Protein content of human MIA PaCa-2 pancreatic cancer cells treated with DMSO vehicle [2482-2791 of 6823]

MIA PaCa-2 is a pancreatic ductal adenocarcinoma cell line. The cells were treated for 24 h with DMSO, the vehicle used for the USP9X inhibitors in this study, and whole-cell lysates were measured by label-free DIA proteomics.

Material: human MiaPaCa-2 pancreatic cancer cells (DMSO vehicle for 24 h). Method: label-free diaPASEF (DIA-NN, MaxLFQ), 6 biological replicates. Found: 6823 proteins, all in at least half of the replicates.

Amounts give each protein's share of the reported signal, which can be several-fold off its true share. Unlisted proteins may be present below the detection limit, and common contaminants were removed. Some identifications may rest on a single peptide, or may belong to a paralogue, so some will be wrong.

• PPP3CA (Protein phosphatase 3 catalytic subunit alpha)	56 ppm
• RPLP1 (Large ribosomal subunit protein P1)	56 ppm
• CUTA (Protein CutA)	56 ppm
• OXSR1 (Serine/threonine-protein kinase OSR1)	56 ppm
• COX7A2L (Cytochrome c oxidase subunit 7A2-like, mitochondrial)	56 ppm
• CLASP1 (CLIP-associating protein 1)	56 ppm
• THUMPD1 (THUMP domain-containing protein 1)	56 ppm
• XPNPEP1 (Xaa-Pro aminopeptidase 1)	56 ppm
• PTTG1 (Securin)	56 ppm, detected in 5 of 6
• AK4 (Adenylate kinase 4, mitochondrial)	56 ppm
• GLG1 (Golgi apparatus protein 1)	56 ppm
• LIMD2/LIMA1 (LIM domain-containing protein 2)	56 ppm
• BCL10 (B-cell lymphoma/leukemia 10)	56 ppm
• RTF1 (RNA polymerase-associated protein RTF1 homolog)	56 ppm
• GLB1 (Beta-galactosidase)	56 ppm
• STOM (Stomatin)	56 ppm
• ACAA1 (3-ketoacyl-CoA thiolase, peroxisomal)	56 ppm
• TRMT5 (tRNA (guanine(37)-N(1))-methyltransferase)	56 ppm
• SLC33A1 (Acetyl-coenzyme A transporter 1)	56 ppm
• TIMM13 (Mitochondrial import inner membrane translocase subunit Tim13)	55 ppm
• TNKS1BP1 (182 kDa tankyrase-1-binding protein)	55 ppm
• PPP1R10 (Serine/threonine-protein phosphatase 1 regulatory subunit 10)	55 ppm
• YIPF4 (Protein YIPF4)	55 ppm
• ACTR1A (Alpha-centractin)	55 ppm
• PEX14 (Peroxisomal membrane protein PEX14)	55 ppm
• GRN (Progranulin)	55 ppm
• EI24 (Etoposide-induced protein 2.4 homolog)	55 ppm
• MRPL54 (Large ribosomal subunit protein mL54)	55 ppm
• DNM3 (Dynamin-3)	55 ppm
• MAPK13/MAPK8/MAPK9/… (Mitogen-activated protein kinase 13)	55 ppm, detected in 4 of 6
• ERRFI1 (ERBB receptor feedback inhibitor 1)	55 ppm
• CHMP2A (Charged multivesicular body protein 2a)	55 ppm
• MYO6 (Unconventional myosin-VI)	55 ppm
• AASDHPPT (L-aminoadipate-semialdehyde dehydrogenase-phosphopantetheinyl transferase)	55 ppm
• MECP2 (Methyl-CpG-binding protein 2)	55 ppm
• POLDIP3 (Polymerase delta-interacting protein 3)	55 ppm
• RBM15 (RNA-binding protein 15)	55 ppm
• WIPI2 (WD repeat domain phosphoinositide-interacting protein 2)	55 ppm
• FKBP9 (Peptidyl-prolyl cis-trans isomerase FKBP9)	55 ppm
• MGAT2 (Alpha-1,6-mannosyl-glycoprotein 2-beta-N-acetylglucosaminyltransferase)	55 ppm
• EHMT1 (Histone-lysine N-methyltransferase EHMT1)	55 ppm
• PPP6R3 (Serine/threonine-protein phosphatase 6 regulatory subunit 3)	55 ppm
• PPP1R8 (Nuclear inhibitor of protein phosphatase 1)	55 ppm
• FLNC (Filamin-C)	55 ppm
• PDS5A (Sister chromatid cohesion protein PDS5 homolog A)	55 ppm
• WASL (Actin nucleation-promoting factor WASL)	55 ppm
• SUMF2 (Inactive C-alpha-formylglycine-generating enzyme 2)	55 ppm
• PLCB3 (1-phosphatidylinositol 4,5-bisphosphate phosphodiesterase beta-3)	55 ppm
• SNX1 (Sorting nexin-1)	55 ppm
• SNAP23 (Synaptosomal-associated protein 23)	55 ppm
• GFUS (GDP-L-fucose synthase)	55 ppm
• TXNRD2 (Thioredoxin reductase 2, mitochondrial)	55 ppm
• MED23 (Mediator of RNA polymerase II transcription subunit 23)	55 ppm
• MIA3 (Transport and Golgi organization protein 1 homolog)	55 ppm
• VKORC1 (Vitamin K epoxide reductase complex subunit 1)	55 ppm
• DTD1 (D-aminoacyl-tRNA deacylase 1)	55 ppm
• NELFCD (Negative elongation factor C/D)	55 ppm
• CCZ1B/CCZ1 (Vacuolar fusion protein CCZ1 homolog B)	55 ppm
• GAA (Lysosomal alpha-glucosidase)	55 ppm
• HMGCL (Hydroxymethylglutaryl-CoA lyase, mitochondrial)	54 ppm
• EEF1AKMT4 (EEF1A lysine methyltransferase 4)	54 ppm
• RAP1GDS1 (Rap1 GTPase-GDP dissociation stimulator 1)	54 ppm
• FAM136A (Protein FAM136A)	54 ppm
• ARPC1A (Actin-related protein 2/3 complex subunit 1A)	54 ppm
• DALRD3 (DALR anticodon-binding domain-containing protein 3)	54 ppm
• RAP1A (Ras-related protein Rap-1A)	54 ppm
• PIN4 (Peptidyl-prolyl cis-trans isomerase NIMA-interacting 4)	54 ppm
• DDX28 (Probable ATP-dependent RNA helicase DDX28)	54 ppm
• SLC25A17 (Peroxisomal membrane protein PMP34)	54 ppm
• NOM1 (Nucleolar MIF4G domain-containing protein 1)	54 ppm
• PDS5B (Sister chromatid cohesion protein PDS5 homolog B)	54 ppm
• PELO (Protein pelota homolog)	54 ppm
• IFIT5 (Interferon-induced protein with tetratricopeptide repeats 5)	54 ppm
• DAG1 (Dystroglycan 1)	54 ppm
• PNPO (Pyridoxine-5'-phosphate oxidase)	54 ppm
• TBC1D15 (TBC1 domain family member 15)	54 ppm
• TGFBR2 (TGF-beta receptor type-2)	54 ppm, detected in 4 of 6
• CSTF1 (Cleavage stimulation factor subunit 1)	54 ppm
• ARMCX3 (Armadillo repeat-containing X-linked protein 3)	54 ppm
• KRI1 (Protein KRI1 homolog)	54 ppm
• TIMM21 (Mitochondrial import inner membrane translocase subunit Tim21)	54 ppm
• DCUN1D5 (DCN1-like protein 5)	54 ppm
• ATG4B (Cysteine protease ATG4B)	54 ppm
• FMR1 (Fragile X messenger ribonucleoprotein 1)	54 ppm
• AGPAT2 (1-acyl-sn-glycerol-3-phosphate acyltransferase beta)	54 ppm
• RPUSD3 (Mitochondrial mRNA pseudouridine synthase RPUSD3)	54 ppm
• SPAG5 (Sperm-associated antigen 5)	54 ppm
• MRPL2 (Large ribosomal subunit protein uL2m)	54 ppm
• TSSC4 (U5 small nuclear ribonucleoprotein TSSC4)	54 ppm
• CDC6 (Cell division control protein 6 homolog)	54 ppm, detected in 3 of 6
• RBM4 (RNA-binding protein 4)	54 ppm
• SH3KBP1 (SH3 domain-containing kinase-binding protein 1)	53 ppm
• SMC2 (Structural maintenance of chromosomes protein 2)	53 ppm
• SREK1 (Splicing regulatory glutamine/lysine-rich protein 1)	53 ppm
• HBS1L (HBS1-like protein)	53 ppm
• SKIC8 (Superkiller complex protein 8)	53 ppm
• SPATS2L (SPATS2-like protein)	53 ppm
• POLR2H (DNA-directed RNA polymerases I, II, and III subunit RPABC3)	53 ppm
• SPOUT1 (28S rRNA (uridine-N(3))-methyltransferase)	53 ppm
• DECR2 (Peroxisomal 2,4-dienoyl-CoA reductase [(3E)-enoyl-CoA-producing])	53 ppm
• ATP2B1/ATP2B4 (Plasma membrane calcium-transporting ATPase 1)	53 ppm
• NDUFC2 (NADH dehydrogenase [ubiquinone] 1 subunit C2)	53 ppm
• BPHL (Serine hydrolase BPHL)	53 ppm
• PCYOX1L (Prenylcysteine oxidase 1-like)	53 ppm
• RFC5 (Replication factor C subunit 5)	53 ppm
• AATF (Protein AATF)	53 ppm
• PPIG (Peptidyl-prolyl cis-trans isomerase G)	53 ppm
• NT5DC1 (5'-nucleotidase domain-containing protein 1)	53 ppm
• CYB5R1 (NADH-cytochrome b5 reductase 1)	53 ppm
• CCDC50 (Coiled-coil domain-containing protein 50)	53 ppm
• VPS25 (Vacuolar protein-sorting-associated protein 25)	53 ppm
• ZNF638 (Zinc finger protein 638)	53 ppm
• RPF1 (Ribosome production factor 1)	53 ppm
• NUBP2 (Cytosolic Fe-S cluster assembly factor NUBP2)	53 ppm
• BABAM2 (BRISC and BRCA1-A complex member 2)	53 ppm
• LTN1 (E3 ubiquitin-protein ligase listerin)	53 ppm
• PPP4R3A (Serine/threonine-protein phosphatase 4 regulatory subunit 3A)	53 ppm
• LSM14A (Protein LSM14 homolog A)	53 ppm
• CDK1 (Cyclin-dependent kinase 1)	53 ppm
• ADPRS (ADP-ribosylhydrolase ARH3)	53 ppm
• IRF3 (Interferon regulatory factor 3)	53 ppm
• POLG2 (DNA polymerase subunit gamma-2)	52 ppm
• TOR1B (Torsin-1B)	52 ppm
• SWAP70 (Switch-associated protein 70)	52 ppm
• SLC20A1 (Sodium-dependent phosphate transporter 1)	52 ppm
• ZC3H18 (Zinc finger CCCH domain-containing protein 18)	52 ppm
• BET1 (BET1 homolog)	52 ppm
• DHX38 (Pre-mRNA-splicing factor ATP-dependent RNA helicase PRP16)	52 ppm
• SPECC1L (Cytospin-A)	52 ppm
• MRPS11 (Small ribosomal subunit protein uS11m)	52 ppm
• MGMT (Methylated-DNA--protein-cysteine methyltransferase)	52 ppm
• UBE4A (Ubiquitin conjugation factor E4 A)	52 ppm
• ZFPL1 (Zinc finger protein-like 1)	52 ppm
• TNFRSF10B (Tumor necrosis factor receptor superfamily member 10B)	52 ppm
• THG1L (Probable tRNA(His) guanylyltransferase)	52 ppm
• SERINC1 (Serine incorporator 1)	52 ppm
• TM9SF2 (Transmembrane 9 superfamily member 2)	52 ppm
• MRPS33 (Small ribosomal subunit protein mS33)	52 ppm
• FAF1 (FAS-associated factor 1)	52 ppm
• MRPS31 (Small ribosomal subunit protein mS31)	52 ppm
• SEC24A (Protein transport protein Sec24A)	52 ppm
• ELAC2 (Zinc phosphodiesterase ELAC protein 2)	52 ppm
• ASPSCR1 (Tether containing UBX domain for GLUT4)	52 ppm
• ACOT1 (Acyl-coenzyme A thioesterase 1)	52 ppm
• ILVBL (2-hydroxyacyl-CoA lyase 2)	52 ppm
• MCUR1 (Mitochondrial calcium uniporter regulator 1)	52 ppm
• NRDC (Nardilysin)	52 ppm
• FLAD1 (FAD synthase)	52 ppm
• EIF2AK4 (eIF-2-alpha kinase GCN2)	52 ppm
• PM20D2 (Xaa-Arg dipeptidase)	52 ppm
• RPRD1A (Regulation of nuclear pre-mRNA domain-containing protein 1A)	52 ppm
• CNPY3 (Protein canopy homolog 3)	52 ppm
• RBM42 (RNA-binding protein 42)	52 ppm
• CD59 (CD59 glycoprotein)	52 ppm
• CLPTM1L (Lipid scramblase CLPTM1L)	52 ppm
• NDUFA12 (NADH dehydrogenase [ubiquinone] 1 alpha subcomplex subunit 12)	52 ppm
• RMC1 (Regulator of MON1-CCZ1 complex)	52 ppm
• LAMTOR2 (Ragulator complex protein LAMTOR2)	52 ppm
• WNK1 (Serine/threonine-protein kinase WNK1)	52 ppm
• SLC44A2 (Choline transporter-like protein 2)	52 ppm
• DDAH2 (Putative hydrolase DDAH2)	52 ppm
• ERGIC3 (Endoplasmic reticulum-Golgi intermediate compartment protein 3)	52 ppm
• TJP1 (Tight junction protein 1)	52 ppm
• CHAMP1 (Chromosome alignment-maintaining phosphoprotein 1)	52 ppm
• FAHD2A (Oxaloacetate tautomerase FAHD2A, mitochondrial)	52 ppm
• TAX1BP1 (Tax1-binding protein 1)	51 ppm
• AFAP1 (Actin filament-associated protein 1)	51 ppm
• CNOT1 (CCR4-NOT transcription complex subunit 1)	51 ppm
• CDC23 (Cell division cycle protein 23 homolog)	51 ppm
• CHD1/CHD2/CHD9/… (Chromodomain-helicase-DNA-binding protein 1)	51 ppm
• TPMT (Thiopurine S-methyltransferase)	51 ppm
• MVB12A (Multivesicular body subunit 12A)	51 ppm
• GTF3C1 (General transcription factor 3C polypeptide 1)	51 ppm
• ACO1 (Cytoplasmic aconitate hydratase)	51 ppm
• CHRAC1 (Chromatin accessibility complex protein 1)	51 ppm
• PVR (Poliovirus receptor)	51 ppm
• RARS2 (Probable arginine--tRNA ligase, mitochondrial)	51 ppm
• DCTD (Deoxycytidylate deaminase)	51 ppm
• NCK1 (SH2/SH3 adapter protein NCK1)	51 ppm
• UBE2V2 (Ubiquitin-conjugating enzyme E2 variant 2)	51 ppm
• TGOLN2 (Trans-Golgi network integral membrane protein 2)	51 ppm
• PTRH2 (Peptidyl-tRNA hydrolase 2, mitochondrial)	51 ppm
• RAB43 (Ras-related protein Rab-43)	51 ppm
• DDHD2/SEC23IP (Triacylglycerol hydrolase DDHD2)	51 ppm
• GTF2F1 (General transcription factor IIF subunit 1)	51 ppm
• STX12 (Syntaxin-12)	51 ppm
• TMEM230 (Transmembrane protein 230)	51 ppm
• EMC8 (ER membrane protein complex subunit 8)	51 ppm
• ITGB5 (Integrin beta-5)	51 ppm
• MRPS24 (Small ribosomal subunit protein uS3m)	51 ppm
• SEC16A (Protein transport protein Sec16A)	51 ppm
• THEM6 (Protein THEM6)	51 ppm
• PRPSAP1 (Phosphoribosyl pyrophosphate synthase-associated protein 1)	51 ppm
• RAB3GAP1 (Rab3 GTPase-activating protein catalytic subunit)	51 ppm
• AIFM2 (Ferroptosis suppressor protein 1)	51 ppm
• GOPC (Golgi-associated PDZ and coiled-coil motif-containing protein)	51 ppm
• PGGT1B (Geranylgeranyl transferase type-1 subunit beta)	51 ppm
• DNAAF10 (Dynein axonemal assembly factor 10)	51 ppm
• CD46 (Membrane cofactor protein)	51 ppm
• TIMM17B (Mitochondrial import inner membrane translocase subunit Tim17-B)	51 ppm
• THOC6 (THO complex subunit 6)	51 ppm
• OSBPL3 (Oxysterol-binding protein-related protein 3)	51 ppm
• GCFC2 (Intron Large complex component GCFC2)	51 ppm
• SMC4 (Structural maintenance of chromosomes protein 4)	51 ppm
• SEPTIN8 (Septin-8)	51 ppm
• RPIA (Ribose-5-phosphate isomerase)	50 ppm
• BCAR1 (Breast cancer anti-estrogen resistance protein 1)	50 ppm
• EXOC4 (Exocyst complex component 4)	50 ppm
• GINS4 (DNA replication complex GINS protein SLD5)	50 ppm
• PARG (Poly(ADP-ribose) glycohydrolase)	50 ppm
• SP100 (Nuclear autoantigen Sp-100)	50 ppm
• ACSS2 (Acetyl-coenzyme A synthetase, cytoplasmic)	50 ppm
• CYP20A1 (Cytochrome P450 20A1)	50 ppm
• SLC52A2 (Solute carrier family 52, riboflavin transporter, member 2)	50 ppm
• MRPL34 (Large ribosomal subunit protein bL34m)	50 ppm
• TMEM14C (Transmembrane protein 14C)	50 ppm
• WDR74 (WD repeat-containing protein 74)	50 ppm
• RDH14 (Retinol dehydrogenase 14)	50 ppm
• DDX49 (Probable ATP-dependent RNA helicase DDX49)	50 ppm
• NECTIN2 (Nectin-2)	50 ppm
• PITPNA (Phosphatidylinositol transfer protein alpha isoform)	50 ppm
• CUL2 (Cullin-2)	50 ppm
• RPS19BP1 (Active regulator of SIRT1)	50 ppm
• WDR55 (WD repeat-containing protein 55)	50 ppm
• PFDN6 (Prefoldin subunit 6)	50 ppm
• SEC23B (Protein transport protein Sec23B)	50 ppm
• ERG28 (Ergosterol biosynthetic protein 28 homolog)	50 ppm
• MAP2K1 (Dual specificity mitogen-activated protein kinase kinase 1)	50 ppm
• RAB34 (Ras-related protein Rab-34)	50 ppm
• KIF2A (Kinesin-like protein KIF2A)	50 ppm
• SCAMP1 (Secretory carrier-associated membrane protein 1)	50 ppm
• STK38 (Serine/threonine-protein kinase 38)	50 ppm
• RBM7 (RNA-binding protein 7)	50 ppm
• NDUFB7 (NADH dehydrogenase [ubiquinone] 1 beta subcomplex subunit 7)	50 ppm
• PPIE (Peptidyl-prolyl cis-trans isomerase E)	50 ppm
• SNX9 (Sorting nexin-9)	50 ppm
• SENP3 (Sentrin-specific protease 3)	50 ppm
• DSP (Desmoplakin)	50 ppm
• JAGN1 (Protein jagunal homolog 1)	49 ppm
• IFRD1 (Interferon-related developmental regulator 1)	49 ppm
• KLHL7 (Kelch-like protein 7)	49 ppm
• MRPL49 (Large ribosomal subunit protein mL49)	49 ppm
• MFF (Mitochondrial fission factor)	49 ppm
• SLC25A19 (Mitochondrial thiamine pyrophosphate carrier)	49 ppm
• GTF3C5 (General transcription factor 3C polypeptide 5)	49 ppm
• RABGAP1 (Rab GTPase-activating protein 1)	49 ppm
• PDPR (Pyruvate dehydrogenase phosphatase regulatory subunit, mitochondrial)	49 ppm
• TMTC3 (Protein O-mannosyl-transferase TMTC3)	49 ppm
• WASHC5 (WASH complex subunit 5)	49 ppm
• COPS7B (COP9 signalosome complex subunit 7b)	49 ppm
• YLPM1 (YLP motif-containing protein 1)	49 ppm
• CDK5 (Cyclin-dependent kinase 5)	49 ppm
• CTDP1 (RNA polymerase II subunit A C-terminal domain phosphatase)	49 ppm
• NCBP3 (Nuclear cap-binding protein subunit 3)	49 ppm
• PI4K2A (Phosphatidylinositol 4-kinase type 2-alpha)	49 ppm
• HYI (Putative hydroxypyruvate isomerase)	49 ppm
• DENND10 (DENN domain-containing protein 10)	49 ppm
• BRD4 (Bromodomain-containing protein 4)	49 ppm
• SNIP1 (Smad nuclear-interacting protein 1)	49 ppm
• UCHL3 (Ubiquitin carboxyl-terminal hydrolase isozyme L3)	49 ppm
• NIF3L1 (NIF3-like protein 1)	49 ppm
• METAP1 (Methionine aminopeptidase 1)	49 ppm
• TIMP1 (Metalloproteinase inhibitor 1)	49 ppm
• RCC1L (RCC1-like G exchanging factor-like protein)	49 ppm
• LIN7C (Protein lin-7 homolog C)	49 ppm
• HACL1 (2-hydroxyacyl-CoA lyase 1)	49 ppm
• VMP1 (Vacuole membrane protein 1)	49 ppm
• EMC2 (ER membrane protein complex subunit 2)	49 ppm
• RSL24D1 (Probable ribosome biogenesis protein RLP24)	49 ppm
• FBXL18 (F-box/LRR-repeat protein 18)	49 ppm
• PSMD10 (26S proteasome non-ATPase regulatory subunit 10)	49 ppm
• ITPR2/ITPR3/ITPR1 (Inositol 1,4,5-trisphosphate-gated calcium channel ITPR2)	49 ppm
• POLR1A (DNA-directed RNA polymerase I subunit RPA1)	49 ppm
• RELA (Transcription factor p65)	49 ppm
• GOLGB1 (Golgin subfamily B member 1)	49 ppm
• QPCTL (Glutaminyl-peptide cyclotransferase-like protein)	49 ppm
• SSU72 (RNA polymerase II subunit A C-terminal domain phosphatase SSU72)	49 ppm
• TMA16 (Translation machinery-associated protein 16)	49 ppm
• ABT1 (Activator of basal transcription 1)	48 ppm
• DDX20 (Probable ATP-dependent RNA helicase DDX20)	48 ppm
• ERCC2 (General transcription and DNA repair factor IIH helicase subunit XPD)	48 ppm
• RCAN1 (Calcipressin-1)	48 ppm
• MRPL20 (Large ribosomal subunit protein bL20m)	48 ppm
• LEO1 (RNA polymerase-associated protein LEO1)	48 ppm
• DDX31 (ATP-dependent DNA helicase DDX31)	48 ppm
• LARP7 (La-related protein 7)	48 ppm
• PRKRA (Interferon-inducible double-stranded RNA-dependent protein kinase activator A)	48 ppm
• LMBR1 (Limb region 1 protein homolog)	48 ppm
• MTIF2 (Translation initiation factor IF-2, mitochondrial)	48 ppm
• GALK2 (N-acetylgalactosamine kinase)	48 ppm
• AKAP1 (A-kinase anchor protein 1, mitochondrial)	48 ppm
• RPP38 (Ribonuclease P protein subunit p38)	48 ppm
• SCAMP2 (Secretory carrier-associated membrane protein 2)	48 ppm
• HARS2 (Histidine--tRNA ligase, mitochondrial)	48 ppm
• UBR5 (E3 ubiquitin-protein ligase UBR5)	48 ppm
• OSBPL11/OSBPL10 (Oxysterol-binding protein-related protein 11)	48 ppm
• MYLK (Myosin light chain kinase, smooth muscle)	48 ppm
• LNPK (Endoplasmic reticulum junction formation protein lunapark)	48 ppm
• FERMT2/FERMT1 (Fermitin family homolog 2)	48 ppm
• MAP1S (Microtubule-associated protein 1S)	48 ppm
• USP8 (Ubiquitin carboxyl-terminal hydrolase 8)	48 ppm
• MPC2 (Mitochondrial pyruvate carrier 2)	48 ppm
• IRGQ (Immunity-related GTPase family Q protein)	48 ppm
• CIAO1 (Probable cytosolic iron-sulfur protein assembly protein CIAO1)	48 ppm
• PPIL4 (Peptidyl-prolyl cis-trans isomerase-like 4)	48 ppm
• DHRS7B (Dehydrogenase/reductase SDR family member 7B)	48 ppm
• SNAP29 (Synaptosomal-associated protein 29)	48 ppm
• GPAT3 (Glycerol-3-phosphate acyltransferase 3)	48 ppm
• TOR1A (Torsin-1A)	48 ppm
• SMAP1 (Stromal membrane-associated protein 1)	48 ppm